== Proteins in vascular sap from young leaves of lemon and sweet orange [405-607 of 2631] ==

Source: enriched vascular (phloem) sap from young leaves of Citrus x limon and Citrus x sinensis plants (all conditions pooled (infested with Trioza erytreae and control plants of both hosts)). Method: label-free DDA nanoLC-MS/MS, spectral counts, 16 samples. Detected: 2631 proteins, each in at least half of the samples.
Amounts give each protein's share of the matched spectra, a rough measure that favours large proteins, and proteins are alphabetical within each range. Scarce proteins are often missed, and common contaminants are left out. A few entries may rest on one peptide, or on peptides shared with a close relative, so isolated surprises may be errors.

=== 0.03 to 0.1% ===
CISIN_1g000014mg, HECT-type E3 ubiquitin transferase
CISIN_1g000086mg, Uncharacterized protein
CISIN_1g000266mg, Glutamine amidotransferase type-2 domain-containing protein
CISIN_1g000346mg, WD_REPEATS_REGION domain-containing protein
CISIN_1g000629mg, indole-3-acetaldehyde oxidase
CISIN_1g000831mg, 5-oxoprolinase
CISIN_1g001219mg, Protein transport protein Sec24-like At4g32640
CISIN_1g001289mg, valine--tRNA ligase
CISIN_1g0014662mg, PAZ domain-containing protein
CISIN_1g001850mg, Alpha-mannosidase
CISIN_1g001863mg, aconitate hydratase
CISIN_1g001895mg, Serine/threonine-protein phosphatase
CISIN_1g002027mg, 4-alpha-glucanotransferase
CISIN_1g0020362mg, Glycosyl hydrolase family 38 C-terminal domain-containing protein
CISIN_1g002323mg, Transket_pyr domain-containing protein
CISIN_1g0026961mg, RPN1_C domain-containing protein
CISIN_1g002872mg, Alpha-L-arabinofuranosidase B arabinose-binding domain-containing protein
CISIN_1g0029002mg, Coatomer subunit gamma
CISIN_1g0029712mg, Beta-adaptin-like protein
CISIN_1g003005mg, Peptidase S8/S53 domain-containing protein
CISIN_1g0030411mg, tRNA-synt_His domain-containing protein
CISIN_1g003094mg, UVR domain-containing protein
CISIN_1g003209mg, Glyco_hyd_65N_2 domain-containing protein
CISIN_1g003545mg, Alpha-N-acetylglucosaminidase
CISIN_1g0037002mg, M16C_associated domain-containing protein
CISIN_1g004010mg, Subtilisin-like protease
CISIN_1g0040341mg, acetate--CoA ligase
CISIN_1g004038mg, Elongation factor G, chloroplastic
CISIN_1g004315mg, Bgal_small_N domain-containing protein
CISIN_1g004491mg, PEP_hydrolase domain-containing protein
CISIN_1g005707mg, S1 motif domain-containing protein
CISIN_1g006297mg, UTP-monosaccharide-1-phosphate uridylyltransferase
CISIN_1g0067131mg, Glyco_hydro_35 domain-containing protein
CISIN_1g006938mg, Purple acid phosphatase
CISIN_1g0069691mg, Pyruvate carboxyltransferase domain-containing protein
CISIN_1g007069mg, Purple acid phosphatase
CISIN_1g0071512mg, Uncharacterized protein
CISIN_1g007216mg, Purple acid phosphatase
CISIN_1g007251mg, arginine--tRNA ligase
CISIN_1g007456mg, Malic enzyme
CISIN_1g0075042mg, Acyl-coenzyme A oxidase N-terminal domain-containing protein
CISIN_1g007706mg, B5 domain-containing protein
CISIN_1g007800mg, pyruvate decarboxylase
CISIN_1g007863mg, Phosphatase PP2A regulatory subunit A/Splicing factor 3B subunit 1-like HEAT repeat domain-containing protein
CISIN_1g0081631mg, GMC_oxred_C domain-containing protein
CISIN_1g008312mg, Purple acid phosphatase
CISIN_1g008336mg, protein-disulfide reductase
CISIN_1g008405mg, asparagine--tRNA ligase
CISIN_1g008527mg, T-complex protein 1 subunit eta
CISIN_1g0087141mg, dihydrolipoyl dehydrogenase
CISIN_1g0088211mg, beta-N-acetylhexosaminidase
CISIN_1g0088411mg, Glutathione reductase
CISIN_1g009035mg, Aldedh domain-containing protein
CISIN_1g0090752mg, Pectate_lyase_3 domain-containing protein
CISIN_1g009278mg, STI1 domain-containing protein
CISIN_1g0093231mg, biotin carboxylase
CISIN_1g009420mg, Aldehyde oxidase GLOX
CISIN_1g009718mg, T-complex protein 1 subunit beta
CISIN_1g009781mg, PALP domain-containing protein
CISIN_1g0098042mg, PFK domain-containing protein
CISIN_1g009940mg, Lactamase_B domain-containing protein
CISIN_1g010094mg, 3,4-dihydroxy-2-butanone kinase
CISIN_1g010148mg, AB hydrolase-1 domain-containing protein
CISIN_1g010230mg, Peptidase A1 domain-containing protein
CISIN_1g010577mg, RRM domain-containing protein
CISIN_1g010627mg, Pyruvate kinase
CISIN_1g010997mg, WD_REPEATS_REGION domain-containing protein
CISIN_1g011066mg, Vacuolar processing enzyme
CISIN_1g011352mg, PCI domain-containing protein
CISIN_1g011408mg, Ubiquitin carboxyl-terminal hydrolase
CISIN_1g0114692mg, Carboxypeptidase
CISIN_1g011790mg, acyl-CoA oxidase
CISIN_1g012041mg, phosphopyruvate hydratase
CISIN_1g0122621mg, X8 domain-containing protein
CISIN_1g0122622mg, glucan endo-1,3-beta-D-glucosidase
CISIN_1g012276mg, Uncharacterized protein
CISIN_1g012308mg, Pectate lyase superfamily protein domain-containing protein
CISIN_1g012505mg, phosphoglucomutase (alpha-D-glucose-1,6-bisphosphate-dependent)
CISIN_1g012788mg, Pectate lyase superfamily protein domain-containing protein
CISIN_1g0128612mg, Carboxypeptidase
CISIN_1g013271mg, DHQ_synthase domain-containing protein
CISIN_1g013280mg, Chorismate synthase
CISIN_1g013437mg, Uncharacterized protein
CISIN_1g013715mg, RanBD1 domain-containing protein
CISIN_1g013883mg, Aminotran_1_2 domain-containing protein
CISIN_1g014525mg, AAA domain-containing protein
CISIN_1g014714mg, Diphosphomevalonate decarboxylase
CISIN_1g014940mg, LysM domain-containing protein
CISIN_1g015129mg, RNA helicase
CISIN_1g015158mg, RNA helicase
CISIN_1g016043mg, 3-hydroxyisobutyryl-CoA hydrolase
CISIN_1g016175mg, Pyruvate dehydrogenase E1 component subunit alpha
CISIN_1g016407mg, Adenylyl cyclase-associated protein
CISIN_1g016689mg, Lactoylglutathione lyase
CISIN_1g016820mg, Thioredoxin reductase
CISIN_1g017153mg, Semialdhyde_dh domain-containing protein
CISIN_1g017201mg, PKS_ER domain-containing protein
CISIN_1g017338mg, Sulfurtransferase
CISIN_1g0174262mg, Enoyl reductase (ER) domain-containing protein
CISIN_1g017504mg, Pyruvate dehydrogenase E1 component subunit beta
CISIN_1g017888mg, CN hydrolase domain-containing protein
CISIN_1g017912mg, LRRNT_2 domain-containing protein
CISIN_1g018011mg, Lactoylglutathione lyase
CISIN_1g018080mg, UDP-arabinopyranose mutase
CISIN_1g0180941mg, PKS_ER domain-containing protein
CISIN_1g018590mg, Lipase_GDSL domain-containing protein
CISIN_1g018696mg, PfkB domain-containing protein
CISIN_1g018781mg, Uncharacterized protein
CISIN_1g018958mg, Cysteine proteinase
CISIN_1g019180mg, Uncharacterized protein
CISIN_1g0191991mg, PKS_ER domain-containing protein
CISIN_1g019303mg, Aldo_ket_red domain-containing protein
CISIN_1g020296mg, NADH-cytochrome b5 reductase
CISIN_1g020472mg, Porphobil_deam domain-containing protein
CISIN_1g020608mg, Epimerase domain-containing protein
CISIN_1g020797mg, Epimerase domain-containing protein
CISIN_1g020951mg, Peroxidase
CISIN_1g021570mg, PALP domain-containing protein
CISIN_1g021693mg, Aldo_ket_red domain-containing protein
CISIN_1g021807mg, Lipase_GDSL domain-containing protein
CISIN_1g021904mg, Inositol-1-monophosphatase
CISIN_1g022158mg, Lactamase_B domain-containing protein
CISIN_1g022657mg, 2-C-methyl-D-erythritol 4-phosphate cytidylyltransferase, chloroplastic
CISIN_1g023337mg, Xyloglucan endotransglucosylase/hydrolase
CISIN_1g0242011mg, 1-cysPrx_C domain-containing protein
CISIN_1g024387mg, Peptidyl-prolyl cis-trans isomerase
CISIN_1g024629mg, Gp_dh_N domain-containing protein
CISIN_1g024820mg, Acid phosphatase
CISIN_1g024895mg, Expansin-like A2
CISIN_1g025135mg, Oxidored_FMN domain-containing protein
CISIN_1g025525mg, allene-oxide cyclase
CISIN_1g025673mg, DUF3700 domain-containing protein
CISIN_1g025977mg, PsbP domain-containing protein
CISIN_1g026027mg, Ribosomal protein L30 ferredoxin-like fold domain-containing protein
CISIN_1g0261182mg, Str_synth domain-containing protein
CISIN_1g026199mg, Superoxide dismutase
CISIN_1g026315mg, Glycoside hydrolase family 19 catalytic domain-containing protein
CISIN_1g026399mg, Nucleoside diphosphate kinase
CISIN_1g026422mg, Thioredoxin-like_fold domain-containing protein
CISIN_1g026785mg, Ribosomal_L6e_N domain-containing protein
CISIN_1g027122mg, Uncharacterized protein
CISIN_1g027418mg, Proteasome subunit beta
CISIN_1g027636mg, Pectinesterase
CISIN_1g027696mg, Ribosomal_L16 domain-containing protein
CISIN_1g027919mg, Germin-like protein
CISIN_1g028624mg, 60S ribosomal protein L13
CISIN_1g028649mg, Ribosomal protein L13a
CISIN_1g028757mg, Ribosomal protein L15
CISIN_1g029362mg, Large ribosomal subunit protein uL6 alpha-beta domain-containing protein
CISIN_1g029750mg, CS domain-containing protein
CISIN_1g029908mg, PfkB domain-containing protein
CISIN_1g030128mg, Ribosomal protein L5 C-terminal domain-containing protein
CISIN_1g030889mg, Proteasome subunit beta
CISIN_1g030941mg, TCTP domain-containing protein
CISIN_1g030950mg, Plastocyanin
CISIN_1g031057mg, 4-hydroxy-4-methyl-2-oxoglutarate aldolase
CISIN_1g031431mg, Bet_v_1 domain-containing protein
CISIN_1g031480mg, Ribosomal_S17_N domain-containing protein
CISIN_1g031700mg, Bet_v_1 domain-containing protein
CISIN_1g031715mg, Ubiquitin-conjugating enzyme variant
CISIN_1g031952mg, 40S ribosomal protein S14
CISIN_1g032005mg, ML domain-containing protein
CISIN_1g032107mg, RRM domain-containing protein
CISIN_1g032182mg, KOW domain-containing protein
CISIN_1g032726mg, Uncharacterized protein
CISIN_1g032890mg, Profilin
CISIN_1g032930mg, 30S ribosomal protein S8, chloroplastic
CISIN_1g033334mg, Uncharacterized protein
CISIN_1g033492mg, Cystatin domain-containing protein
CISIN_1g035537mg, 60S ribosomal protein L18a
CISIN_1g036208mg, Heat shock protein 70
CISIN_1g036292mg, NmrA domain-containing protein
CISIN_1g036490mg, T-complex protein 1 subunit gamma
CISIN_1g036665mg, Uncharacterized protein
CISIN_1g036688mg, Tubulin beta chain
CISIN_1g036740mg, Glycosyltransferase
CISIN_1g036760mg, Glucose-6-phosphate 1-epimerase
CISIN_1g037376mg, Peptide N-acetyl-beta-D-glucosaminyl asparaginase amidase A N-terminal domain-containing protein
CISIN_1g037784mg, Peptidase A1 domain-containing protein
CISIN_1g037829mg, Bulb-type lectin domain-containing protein
CISIN_1g038172mg, Ribosomal protein L3
CISIN_1g0388172mg, Alpha-galactosidase
CISIN_1g039087mg, LRRNT_2 domain-containing protein
CISIN_1g0397901mg, Enhancer of mRNA-decapping protein 4 WD40 repeat region domain-containing protein
CISIN_1g039945mg, Tr-type G domain-containing protein
CISIN_1g0401421mg, WHEP-TRS domain-containing protein
CISIN_1g042783mg, 4-coumarate--CoA ligase
CISIN_1g0430222mg, FAD-binding FR-type domain-containing protein
CISIN_1g043341mg, glutamate--tRNA ligase
CISIN_1g044578mg, Subtilisin-like protease
CISIN_1g045314mg, Beta-mannosidase
CISIN_1g0453961mg, Calreticulin
CISIN_1g045485mg, Peroxiredoxin
CISIN_1g045491mg, 40S ribosomal protein S3a
CISIN_1g045673mg, LRRNT_2 domain-containing protein
CISIN_1g045794mg, Imidazole glycerol phosphate synthase hisHF
CISIN_1g046091mg, Uncharacterized protein
CISIN_1g046427mg, D-3-phosphoglycerate dehydrogenase
CISIN_1g047288mg, Pectinesterase
CISIN_1g047555mg, Chloroplast heat shock protein 70
CISIN_1g047736mg, Uncharacterized protein
CISIN_1g048621mg, Galactokinase
PURA, Adenylosuccinate synthetase, chloroplastic